B7Z532 – 60 kDa heat shock protein, mitochondrial in Homo sapiens

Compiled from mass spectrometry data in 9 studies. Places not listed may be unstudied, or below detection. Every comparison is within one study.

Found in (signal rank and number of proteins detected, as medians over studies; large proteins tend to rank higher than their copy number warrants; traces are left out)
  prostate tumor orthograft (Homo sapiens with Mus musculus)  rank 790 of 3000 (1 study)
  GAMG cells  rank 1700 of 7400 (1 study)
  kidney organoids  rank 1500 of 4200 (1 study)
  HaCaT cells  rank 2400 of 8400 (1 study)
  MOLM-13 cells  rank 2400 of 3800 (1 study)
  AML cells  rank 3100 of 5700 (1 study)
  U-87 MG cells  rank 4300 of 7400 (1 study)
  interventricular septum  rank 3700 of 5400 (1 study)
  HMC3 cells  rank 5300 of 8200 (1 study)

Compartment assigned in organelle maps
  mitochondrion  HEK293 cells

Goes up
  25 µM mitragynine (24 h) vs DMSO vehicle — human HT-29 colorectal adenocarcinoma cells — 2.8× (n=5)
  50 µM mitragynine (24 h) vs DMSO vehicle — human HT-29 colorectal adenocarcinoma cells — 1.6× (n=5)

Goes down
  day 34 vs day 22 of differentiation — kidney organoids differentiated from human induced pluripotent stem cells — 2.1× (n=3)